**Equus caballus GSTA3 Uncharacterized protein [ENSECAP00000011451]**

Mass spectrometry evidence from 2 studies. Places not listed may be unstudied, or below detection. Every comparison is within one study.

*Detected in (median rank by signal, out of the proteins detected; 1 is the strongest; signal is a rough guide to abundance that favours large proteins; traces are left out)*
  right atrium	rank 1400 of 4800 (1 study)
  right ventricle	rank 1600 of 4600 (1 study)
  left atrium	rank 1900 of 3800 (2 studies, 1800 to 2100)